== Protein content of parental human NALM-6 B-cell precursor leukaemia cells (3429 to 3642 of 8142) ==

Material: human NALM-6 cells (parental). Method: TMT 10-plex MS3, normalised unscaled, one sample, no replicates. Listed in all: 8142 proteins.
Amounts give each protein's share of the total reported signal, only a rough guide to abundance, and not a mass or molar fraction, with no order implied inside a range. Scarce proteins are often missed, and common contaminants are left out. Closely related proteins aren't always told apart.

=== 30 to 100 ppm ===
AAR2 Protein AAR2 homolog
ABT1 Activator of basal transcription 1
ACSS2 Acetyl-coenzyme A synthetase, cytoplasmic
ARID3A AT-rich interactive domain-containing protein 3A
ARID4A AT-rich interactive domain-containing protein 4A
ASF1A Histone chaperone ASF1A
ASF1B Histone chaperone ASF1B
ATP2B4 Plasma membrane calcium-transporting ATPase 4
ATP5MG ATP synthase F(0) complex subunit g, mitochondrial
ATP6V1F V-type proton ATPase subunit F
BAG1 BAG family molecular chaperone regulator 1
BCL7A B-cell CLL/lymphoma 7 protein family member A
BLOC1S1 Biogenesis of lysosome-related organelles complex 1 subunit 1
BNIP2 BCL2/adenovirus E1B 19 kDa protein-interacting protein 2
BRMS1 Breast cancer metastasis-suppressor 1
BUB1 Mitotic checkpoint serine/threonine-protein kinase BUB1
CAAP1 Caspase activity and apoptosis inhibitor 1
CASP2 Caspase-2
CCDC94 coiled-coil domain containing 94
CCNB2 G2/mitotic-specific cyclin-B2
CDK13 Cyclin-dependent kinase 13
CECR2 Chromatin remodeling regulator CECR2
CEP192 Centrosomal protein of 192 kDa
CHTF18 Chromosome transmission fidelity protein 18 homolog
CLPP ATP-dependent Clp protease proteolytic subunit, mitochondrial
COA7 Cytochrome c oxidase assembly factor 7
COG8 Conserved oligomeric Golgi complex subunit 8
CXorf38 Uncharacterized protein CXorf38
DCTN3 Dynactin subunit 3
DDX28 Probable ATP-dependent RNA helicase DDX28
DGCR8 Microprocessor complex subunit DGCR8
DHODH Dihydroorotate dehydrogenase (quinone), mitochondrial
DNAJB4 DnaJ homolog subfamily B member 4
DNAJC5 DnaJ homolog subfamily C member 5
DOCK9 Dedicator of cytokinesis protein 9
DPH5 Diphthine methyl ester synthase
DVL2 Segment polarity protein dishevelled homolog DVL-2
E2F8 Transcription factor E2F8
EIF2AK4 eIF-2-alpha kinase GCN2
ELL RNA polymerase II elongation factor ELL
EMC4 ER membrane protein complex subunit 4
EMC8 ER membrane protein complex subunit 8
EP300 Histone acetyltransferase p300
FAM118B Protein FAM118B
FAM126A family with sequence similarity 126 member A
FAM129C family with sequence similarity 129 member C
FAM3C Protein FAM3C
FAM98A Protein FAM98A
FASTKD1 FAST kinase domain-containing protein 1, mitochondrial
FBXO5 F-box only protein 5
FIS1 Mitochondrial fission 1 protein
FKBP1A Peptidyl-prolyl cis-trans isomerase FKBP1A
FKBP2 Peptidyl-prolyl cis-trans isomerase FKBP2
FKBPL FK506-binding protein-like
FOXO1 Forkhead box protein O1
GHITM Growth hormone-inducible transmembrane protein
GINS2 DNA replication complex GINS protein PSF2
GK Glycerol kinase
GLB1 Beta-galactosidase
GLRX5 Glutaredoxin-related protein 5, mitochondrial
GNPDA1 Glucosamine-6-phosphate deaminase 1
GPATCH11 G patch domain-containing protein 11
GPRIN1 G protein-regulated inducer of neurite outgrowth 1
GRK6 G protein-coupled receptor kinase 6
GSK3A Glycogen synthase kinase-3 alpha
GTF2H1 General transcription factor IIH subunit 1
HDAC5 Histone deacetylase 5
HDDC2 5'-deoxynucleotidase HDDC2
HEBP1 Heme-binding protein 1
HEBP2 Heme-binding protein 2
HIRA Protein HIRA
HSD17B11 Estradiol 17-beta-dehydrogenase 11
HSD17B8 (3R)-3-hydroxyacyl-CoA dehydrogenase
IFIT5 Interferon-induced protein with tetratricopeptide repeats 5
IKBKB Inhibitor of nuclear factor kappa-B kinase subunit beta
INTS10 Integrator complex subunit 10
INTS11 Integrator complex subunit 11
IREB2 Iron-responsive element-binding protein 2
IRF2 Interferon regulatory factor 2
ISOC1 Isochorismatase domain-containing protein 1
ISYNA1 Inositol-3-phosphate synthase 1
ITGA6 Integrin alpha-6
JADE3 Protein Jade-3
JMJD6 Bifunctional arginine demethylase and lysyl-hydroxylase JMJD6
KAT2A Histone acetyltransferase KAT2A
KDM1B Lysine-specific histone demethylase 2
KDM6A Lysine-specific demethylase 6A
KIF16B Kinesin-like protein KIF16B
LCMT1 Leucine carboxyl methyltransferase 1
LCP2 Lymphocyte cytosolic protein 2
LDAH Lipid droplet-associated hydrolase
LIMS1 LIM and senescent cell antigen-like-containing domain protein 1
LRPAP1 Alpha-2-macroglobulin receptor-associated protein
LRRC8A Volume-regulated anion channel subunit LRRC8A
LSM5 U6 snRNA-associated Sm-like protein LSm5
LSS Lanosterol synthase
MAEA E3 ubiquitin-protein transferase MAEA
MAGED1 Melanoma-associated antigen D1
MAN2A1 Alpha-mannosidase 2
MAP2K6 Dual specificity mitogen-activated protein kinase kinase 6
MAP4K5 Mitogen-activated protein kinase kinase kinase kinase 5
MARS2 Methionine--tRNA ligase, mitochondrial
MASTL Serine/threonine-protein kinase greatwall
MBTD1 MBT domain-containing protein 1
MEN1 Menin
MIF4GD MIF4G domain-containing protein
MRPL38 Large ribosomal subunit protein mL38
MRPL46 Large ribosomal subunit protein mL46
MRPL47 Large ribosomal subunit protein uL29m
MRPL58 Large ribosomal subunit protein mL62
MRPS12 Small ribosomal subunit protein uS12m
MRPS18A Large ribosomal subunit protein mL66
MRPS6 Small ribosomal subunit protein bS6m
MTM1 Myotubularin
MTMR9 Myotubularin-related protein 9
MYD88 Myeloid differentiation primary response protein MyD88
MYO5A Unconventional myosin-Va
NARS2 Asparaginyl-tRNA synthetase
NCEH1 Neutral cholesterol ester hydrolase 1
NDUFB6 NADH dehydrogenase [ubiquinone] 1 beta subcomplex subunit 6
NDUFB9 NADH dehydrogenase [ubiquinone] 1 beta subcomplex subunit 9
NEDD4L E3 ubiquitin-protein ligase NEDD4-like
NENF Neudesin
NEURL4 Neuralized-like protein 4
NIP7 60S ribosome subunit biogenesis protein NIP7 homolog
NME7 Nucleoside diphosphate kinase homolog 7
NSMCE2 E3 SUMO-protein ligase NSE2
NSMCE3 Non-structural maintenance of chromosomes element 3 homolog
NSMCE4A Non-structural maintenance of chromosomes element 4 homolog A
NSUN6 tRNA (cytosine(72)-C(5))-methyltransferase NSUN6
ORC6 Origin recognition complex subunit 6
OXA1L Mitochondrial inner membrane protein OXA1L
PAPD5 poly(A) RNA polymerase D5, non-canonical
PARP2 Poly [ADP-ribose] polymerase 2
PAX5 Paired box protein Pax-5
PDIA5 Protein disulfide-isomerase A5
PEX14 Peroxisomal membrane protein PEX14
PHYH Phytanoyl-CoA dioxygenase, peroxisomal
PIBF1 Progesterone-induced-blocking factor 1
PIGK GPI-anchor transamidase
PIGS GPI-anchor transamidase component PIGS
PIGT GPI-anchor transamidase component PIGT
PIK3AP1 Phosphoinositide 3-kinase adapter protein 1
PNPLA8 Calcium-independent phospholipase A2-gamma
POLE3 DNA polymerase epsilon subunit 3
POLR2J DNA-directed RNA polymerase II subunit RPB11-a
POLR3D DNA-directed RNA polymerase III subunit RPC4
POTEJ POTE ankyrin domain family member J
PPCS Phosphopantothenate--cysteine ligase
PPFIA3 Liprin-alpha-3
PPP2CA Serine/threonine-protein phosphatase 2A catalytic subunit alpha isoform
PPP2R5A Serine/threonine-protein phosphatase 2A 56 kDa regulatory subunit alpha isoform
PRKCE Protein kinase C epsilon type
QTRT1 Queuine tRNA-ribosyltransferase catalytic subunit 1
RAB13 Ras-related protein Rab-13
RALBP1 RalA-binding protein 1
RCOR3 REST corepressor 3
RHEB GTP-binding protein Rheb
RHOT1 Mitochondrial Rho GTPase 1
RIPOR1 Rho family-interacting cell polarization regulator 1
RMND5A E3 ubiquitin-protein transferase RMND5A
RNASEH2C Ribonuclease H2 subunit C
RNF114 E3 ubiquitin-protein ligase RNF114
RRAS2 Ras-related protein R-Ras2
RTN4IP1 NAD(P)H oxidoreductase RTN4IP1, mitochondrial
SCFD2 Sec1 family domain-containing protein 2
SCLY Selenocysteine lyase
SDF4 45 kDa calcium-binding protein
SEC24A Protein transport protein Sec24A
SEMA4D Semaphorin-4D
SENP1 Sentrin-specific protease 1
SETD7 Histone-lysine N-methyltransferase SETD7
SGO1 Shugoshin 1
SHKBP1 SH3KBP1-binding protein 1
SKA3 Spindle and kinetochore-associated protein 3
SLC25A15 Mitochondrial ornithine transporter 1
SNTB2 Beta-2-syntrophin
SNX12 Sorting nexin-12
SNX30 Sorting nexin-30
SNX8 Sorting nexin-8
SOS1 Son of sevenless homolog 1
SPATS2 Spermatogenesis-associated serine-rich protein 2
SRFBP1 Serum response factor-binding protein 1
SSR3 Translocon-associated protein subunit gamma
STX12 Syntaxin-12
TAF1 Transcription initiation factor TFIID subunit 1
TBP TATA-box-binding protein
TELO2 Telomere length regulation protein TEL2 homolog
TIMM10 Mitochondrial import inner membrane translocase subunit Tim10
TIMM13 Mitochondrial import inner membrane translocase subunit Tim13
TIPIN TIMELESS-interacting protein
TMED5 Transmembrane emp24 domain-containing protein 5
TMEM33 Transmembrane protein 33
TP53BP2 Apoptosis-stimulating of p53 protein 2
TRPV2 Transient receptor potential cation channel subfamily V member 2
TUT1 Speckle targeted PIP5K1A-regulated poly(A) polymerase
UBE2C Ubiquitin-conjugating enzyme E2 C
UBLCP1 Ubiquitin-like domain-containing CTD phosphatase 1
UQCRQ Cytochrome b-c1 complex subunit 8
URI1 Unconventional prefoldin RPB5 interactor 1
USP32 Ubiquitin carboxyl-terminal hydrolase 32
UVRAG UV radiation resistance-associated gene protein
VPS52 Vacuolar protein sorting-associated protein 52 homolog
VRK3 Serine/threonine-protein kinase VRK3
WAC WW domain-containing adapter protein with coiled-coil
WDFY1 WD repeat and FYVE domain-containing protein 1
WRAP53 Telomerase Cajal body protein 1
YTHDF3 YTH domain-containing family protein 3
ZCCHC9 Zinc finger CCHC domain-containing protein 9
ZNF207 BUB3-interacting and GLEBS motif-containing protein ZNF207
ZNF330 Zinc finger protein 330
ZNF592 Zinc finger protein 592
ZNF830 Zinc finger protein 830
ZNFX1 NFX1-type zinc finger-containing protein 1